E3 ubiquitin-protein ligase RNF13 (Rnf13) in Rattus norvegicus

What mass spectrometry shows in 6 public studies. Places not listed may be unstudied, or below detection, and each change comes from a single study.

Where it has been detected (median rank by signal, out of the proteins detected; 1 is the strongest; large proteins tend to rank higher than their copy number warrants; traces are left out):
cardiomyocytes: #1300 of 4000 (1 study)
spinal cord: #2300 of 7100 (1 study)
PC12 cells: #1900 of 3900 (1 study)
bone marrow mesenchymal stromal cells: #3000 of 7300 (1 study)
NR8383 cells: #3600 of 6000 (1 study)

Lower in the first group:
angiotumoroid (tumor cells plus microvascular fragments) vs microvascular fragment spheroid — angiotumoroids of primary rat breast tumor cells co-cultured with adipose-derived microvascular fragments in low-attachment culture vs spheroids of rat adipose-derived microvascular fragments grown in low-attachment culture — 1.8-fold (n=4)